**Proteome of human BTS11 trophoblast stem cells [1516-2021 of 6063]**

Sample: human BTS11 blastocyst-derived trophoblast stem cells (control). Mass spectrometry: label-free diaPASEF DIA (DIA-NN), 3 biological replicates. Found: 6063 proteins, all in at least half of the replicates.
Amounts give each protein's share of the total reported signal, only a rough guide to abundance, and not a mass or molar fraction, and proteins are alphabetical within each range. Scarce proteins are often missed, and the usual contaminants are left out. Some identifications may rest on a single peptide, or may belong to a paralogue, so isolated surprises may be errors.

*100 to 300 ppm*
gene	accession
AACS	Q86V21
ABHD11	Q8NFV4
ABI1	Q8IZP0
ACACA	Q13085
ACIN1	Q9UKV3
ACSL4/ACSL3	O60488
ACSS2	Q9NR19
ACTL6A	O96019
AGL	P35573
AK1	P00568
AP3D1	O14617
ARFIP1	P53367
ARHGAP18	Q8N392
ARL2	P36404
ARL6IP1	Q15041
ASF1B/ASF1A	Q9NVP2
ATAD3A	Q9NVI7
ATP5IF1	Q9UII2
ATP6V1D	Q9Y5K8
ATXN10	Q9UBB4
BASP1	P80723
BCCIP	Q9P287
BPNT1	O95861
BRIX1	Q8TDN6
CARS2	Q9HA77
CBX1	P83916
CD47	Q08722
CD9	P21926
CDIPT	O14735
CHD3/CHD4/CHD5	Q12873
CHD4	Q14839
CLINT1	Q14677
CLNS1A	P54105
CLTB	P09497
CNP	P09543
COPS3	Q9UNS2
CRTAP	O75718
CSRP1	P21291
CUL1	Q13616
CYFIP1/CYFIP2	Q7L576
DCTN1	Q14203
DCTPP1	Q9H773
DDX23	Q9BUQ8
DDX42	Q86XP3
DDX49	Q9Y6V7
DDX50/DDX21	Q9BQ39
DNMT1	P26358
DPP3	Q9NY33
DPP4	P27487
DRG1	Q9Y295
ECH1	Q13011
ECHDC1	Q9NTX5
EIF2B5	Q13144
EMC8	O43402
ERLIN1/ERLIN2	O75477
FAH	P16930
FAM162A	Q96A26
FAM169A	Q9Y6X4
FBXL18	Q96ME1
FBXO22	Q8NEZ5
FHL2	Q14192
FIP1L1	Q6UN15
GALM	Q96C23
GCLM	P48507
GDF15	Q99988
GMPPB	Q9Y5P6
GNL1	P36915
GSTK1	Q9Y2Q3
HCFC1	P51610
HDHD5	Q9BXW7
HEBP2	Q9Y5Z4
HMOX2	P30519
HNRNPUL2	Q1KMD3
HSDL2	Q6YN16
HSPA4L	O95757
HTATIP2	Q9BUP3
HTRA2	O43464
HUWE1	Q7Z6Z7
IDI1	Q13907
IGF2R	P11717
IPO9	Q96P70
KIF1C/KIF1B/KIF1A	O43896
KIF5C/KIF5B/KIF5A	O60282
KPNA3/KPNA4	O00505
LARP1	Q6PKG0
LARS2	Q15031
LCK/FYN/YES1/…	P06239
LCMT1	Q9UIC8
LPCAT3	Q6P1A2
LPP	Q93052
LSM4	Q9Y4Z0
MAOA	P21397
MAP1LC3B/MAP1LC3A/MAP1LC3B2	Q9GZQ8
MAT2B	Q9NZL9
MBOAT7	Q96N66
MEAK7	Q6P9B6
MRPL21	Q7Z2W9
MRPL39	Q9NYK5
MRPL45	Q9BRJ2
MRPS10	P82664
MRPS18A	Q9NVS2
MRPS31	Q92665
MRPS34	P82930
MSH6	P52701
MTHFD1L	Q6UB35
MYL9	P24844
NCBP2	P52298
NDUFA13	Q9P0J0
NDUFA2	O43678
NDUFA8	P51970
NDUFA9	Q16795
NDUFB3	O43676
NDUFB4	O95168
NDUFS5	O43920
NDUFV2	P19404
NUBP1	P53384
NUP133	Q8WUM0
NUP160	Q12769
NUP50	Q9UKX7
NUP85	Q9BW27
OGFR	Q9NZT2
PAPOLA/PAPOLG/PAPOLB	P51003
PAPSS1	O43252
PCYOX1	Q9UHG3
PCYT2	Q99447
PDCD5	O14737
PHYH	O14832
PLEKHF1	Q96S99
PMVK	Q15126
POLR1C	O15160
PPIF	P30405
PPP3CB/PPP3CA	P16298
PRKAR2A	P13861
PRPF31	Q8WWY3
PSME2	Q9UL46
PTPA	Q15257
PTPN11	Q06124
PYGB	P11216
RAB11B	Q15907
RABGGTB	P53611
RASA1	P20936
RBM12	Q9NTZ6
RBM17	Q96I25
RBM25	P49756
RDH13	Q8NBN7
RFC2	P35250
RHEB	Q15382
RHOG	P84095
RIC8A	Q9NPQ8
ROCK2/ROCK1	O75116
SAFB	Q15424
SDF2L1	Q9HCN8
SDHD	O14521
SH2D4A	Q9H788
SKIC8	Q9GZS3
SLC1A5	Q15758
SMIM20	Q8N5G0
SMN1	Q16637
SMU1	Q2TAY7
SNX1	Q13596
SNX27	Q96L92
SPNS1	Q9H2V7
SPTLC1	O15269
SRPRA	P08240
SRRM2	Q9UQ35
SWAP70	Q9UH65
TIPRL	O75663
TM9SF4	Q92544
TMED2	Q15363
TMED7	Q9Y3B3
TSFM	P43897
TSG101	Q99816
TYMS	P04818
U2AF1/U2AF1L4	Q01081
UBE2V2	Q15819
UFL1	O94874
UFM1	P61960
UGGT2/UGGT1	Q9NYU1
UPP1	Q16831
UROD	P06132
USP10	Q14694
USP39	Q53GS9
USP9X	Q93008
VASP	P50552
WARS1	P23381
WDR43	Q15061
XPO5	Q9HAV4
ZFPL1	O95159

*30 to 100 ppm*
gene	protein id
AAK1	Q2M2I8
ABCD3	P28288
ABCF3	Q9NUQ8
ACAD9	Q9H845
ACOT13	Q9NPJ3
ACOX1	Q15067
ACTR1A	P61163
ADI1	Q9BV57
ADISSP	Q9GZN8
ADPRS	Q9NX46
ADRM1	Q16186
AGFG1	P52594
AGK	Q53H12
ALAD	P13716
ALDH1A2/ALDH2	O94788
AP1M2	Q9Y6Q5
AP1S1	P61966
AP3M1	Q9Y2T2
AP3M2/AP3M1	P53677
APP/APLP2	P05067
ARFGAP1	Q8N6T3
ARHGAP8	P85298
ARMT1	Q9H993
ARPC1A	Q92747
ARPP19	P56211
ASAH1	Q13510
ATAD1	Q8NBU5
ATP6AP1	Q15904
BABAM2	Q9NXR7
BAG6	P46379
BIN2	Q9UBW5
BROX	Q5VW32
BTF3	P20290
C1GALT1	Q9NS00
CAB39L	Q9H9S4
CAMK2B/CAMK2G/CAMK2D	Q13554
CAND2/CAND1	O75155
CASP6	P55212
CBX3	Q13185
CCDC47	Q96A33
CD2BP2	O95400
CD46	P15529
CDH5	P33151
CGN	Q9P2M7
CIAO2B	Q9Y3D0
CISD1	Q9NZ45
CKM/CKB	P06732
CLDN4/CLDN3/CLDN9/…	O14493
CLPP	Q16740
CLPTM1	O96005
CMAS	Q8NFW8
CMBL	Q96DG6
COL4A1/COL4A5	P02462
COL4A2	P08572
COMMD2	Q86X83
CORO1A	P31146
COX20	Q5RI15
COX6B1	P14854
COX7A2L	O14548
CPD	O75976
CPVL	Q9H3G5
CRYBG2	Q8N1P7
CTNNBL1	Q8WYA6
CTSA	P10619
CTSZ	Q9UBR2
CUL4A/CUL4B	Q13619
CYB5A	P00167
CYP11A1	P05108
CYP51A1	Q16850
DAP3	P51398
DBN1	Q16643
DBNL	Q9UJU6
DBT	P11182
DCTD	P32321
DCTN4	Q9UJW0
DDAH1/DDAH2	O94760
DDAH2	O95865
DDX18	Q9NVP1
DDX27	Q96GQ7
DERL1	Q9BUN8
DHTKD1	Q96HY7
DIAPH1	O60610
DIP2B	Q9P265
DLG1	Q12959
DNAJA3	Q96EY1
DNAJB11	Q9UBS4
DNAJC9	Q8WXX5
DNASE2	O00115
DOCK9	Q9BZ29
DRAP1	Q14919
DRG2	P55039
DYNLRB2/DYNLRB1	Q8TF09
ECI1	P42126
EFHD2	Q96C19
EIF2B4	Q9UI10
EIF4A2	Q14240
ELAVL4/ELAVL1/ELAVL2	P26378
ELOVL1	Q9BW60
EMC2	Q15006
EML2	O95834
ENO2	P09104
ENY2	Q9NPA8
EPHX1	P07099
ERGIC3	Q9Y282
ESYT2	A0FGR8
EXOC4	Q96A65
EXOSC4	Q9NPD3
FBLN1	P23142
FERMT2	Q96AC1
FLII	Q13045
FNTA	P49354
FYN/YES1/SRC	P06241
GABARAPL2	P60520
GAPVD1	Q14C86
GCDH	Q92947
GEMIN5	Q8TEQ6
GFUS	Q13630
GLB1	P16278
GMFB	P60983
GMPPA	Q96IJ6
GMPR/GMPR2	P36959
GMPR2	Q9P2T1
GOLPH3	Q9H4A6
GORASP2	Q9H8Y8
GSK3A/GSK3B	P49840
GTF2I	P78347
GTPBP4	Q9BZE4
HEATR1	Q9H583
HGS	O14964
HIBCH	Q6NVY1
HIP1R	O75146
HMBS	P08397
HPDL	Q96IR7
HSPB8	Q9UJY1
IDH3B	O43837
ILK	Q13418
INF2	Q27J81
IQGAP2	Q13576
IWS1	Q96ST2
JAM3	Q9BX67
KDM1A	O60341
KIF2A	O00139
KPNA4	O00629
KPNA5/KPNA6/KPNA1	O15131
KYAT1	Q16773
LAMA5	O15230
LGMN	Q99538
LMCD1	Q9NZU5
LMF2	Q9BU23
LRP1	Q07954
LSR	Q86X29
MAGED2/MAGED1	Q9UNF1
MAIP1	Q8WWC4
MAN2A1	Q16706
MDK	P21741
MESD	Q14696
METAP1	P53582
MOB4	Q9Y3A3
MRPL1	Q9BYD6
MRPL17	Q9NRX2
MRPL22	Q9NWU5
MRPL23	Q16540
MRPL24	Q96A35
MRPL43	Q8N983
MRPL44	Q9H9J2
MRPL47	Q9HD33
MRPL53	Q96EL3
MRPL54	Q6P161
MRPL58	Q14197
MRPS18B	Q9Y676
MRPS24	Q96EL2
MRPS5	P82675
MRPS6	P82932
MRPS7	Q9Y2R9
MT-ATP8	P03928
MT-ND4	P03905
MYCBP	Q99417
MYG1	Q9HB07
MYO3B	Q8WXR4
NAA16/NAA15	Q6N069
NANS	Q9NR45
NDUFB1	O75438
NDUFB11	Q9NX14
NDUFB8	O95169
NDUFB9	Q9Y6M9
NDUFS7	O75251
NECTIN2	Q92692
NIP7	Q9Y221
NIT1	Q86X76
NIT2	Q9NQR4
NOC2L	Q9Y3T9
NPM3	O75607
NTPCR	Q9BSD7
NUDCD2	Q8WVJ2
NUP107	P57740
NUP214	P35658
NUP54	Q7Z3B4
NUP98	P52948
OGT	O15294
OSTF1	Q92882
OXSR1	O95747
P3H1	Q32P28
P4HA1	P13674
PACSIN3	Q9UKS6
PAFAH1B2	P68402
PALM2AKAP2	Q9Y2D5
PALM3	A6NDB9
PARVA	Q9NVD7
PCLAF	Q15004
PCYT1A	P49585
PDIA5	Q14554
PES1	O00541
PFDN5	Q99471
PICALM	Q13492
PIN4	Q9Y237
PIP4K2C	Q8TBX8
PLOD3	O60568
PPCS	Q9HAB8
PPIG	Q13427
PPP1R12A	O14974
PPP1R13L	Q8WUF5
PPP2R5D	Q14738
PPP2R5E	Q16537
PPP4C	P60510
PPP4R3B/PPP4R3A	Q5MIZ7
PPP6C	O00743
PQBP1	O60828
PRAF2	O60831
PREB	Q9HCU5
PREP	P48147
PRKACA/PRKACB	P17612
PRPF40A	O75400
PRXL2A	Q9BRX8
PSMG1	O95456
PTCD3	Q96EY7
PTDSS2	Q9BVG9
QKI	Q96PU8
RAB10	P61026
RAB5B	P61020
RALB	P11234
RAP1A	P62834
RBP7	Q96R05
REEP6	Q96HR9
RFC4	P35249
RFC5	P40937
RNMT	O43148
RPRD1B	Q9NQG5
SAMM50	Q9Y512
SCFD1	Q8WVM8
SCO1	O75880
SDHC	Q99643
SEC23A/SEC23B	Q15436
SEC62	Q99442
SEC63	Q9UGP8
SEH1L	Q96EE3
SELENOH	Q8IZQ5
SLC35A4	L0R6Q1
SLC7A2	P52569
SLK	Q9H2G2
SMARCA2/SMARCA4	P51531
SMARCA5/SMARCA1	O60264
SMARCC2/SMARCC1	Q8TAQ2
SMC1A	Q14683
SMC2	O95347
SMC4	Q9NTJ3
SNW1	Q13573
SON	P18583
SORT1	Q99523
SPAG9/MAPK8IP3	O60271
SPCS1	Q9Y6A9
SRP72	O76094
SRRM1	Q8IYB3
STK10	O94804
STK26/STK24	Q9P289
SUCLG2	Q96I99
SUPT16H	Q9Y5B9
TACC2	O95359
TCOF1	Q13428
TEAD1/TEAD4/TEAD2/…	P28347
TFAP2A/TFAP2B/TFAP2C/…	P05549
TIMM29	Q9BSF4
TIMM9	Q9Y5J7
TJP1	Q07157
TMEM14C	Q9P0S9
TMSB4X	P62328
TMUB1	Q9BVT8
TOMM34	Q15785
TOP2A/TOP2B	P11388
TPMT	P51580
TRAPPC5	Q8IUR0
TRIR	Q9BQ61
TRMT112	Q9UI30
TUBA1C	Q9BQE3
TUSC3	Q13454
UBA3	Q8TBC4
UBA5	Q9GZZ9
UBA6	A0AVT1
UBAC2	Q8NBM4
UBE2Z	Q9H832
UBLCP1	Q8WVY7
UBQLN2/UBQLN1	Q9UHD9
UBQLN4/UBQLN2/UBQLN1	Q9NRR5
UBXN1	Q04323
UFC1	Q9Y3C8
UFD1	Q92890
USP15	Q9Y4E8
VKORC1	Q9BQB6
VPS28	Q9UK41
VRK1	Q99986
WDR12	Q9GZL7
WDR82	Q6UXN9
XPO7	Q9UIA9
XPOT	O43592
YME1L1	Q96TA2
ZC3HAV1	Q7Z2W4
ZNF195/ZNF445/ZNF141/…	O14628
ZNRD2	O60232
ZRANB2	O95218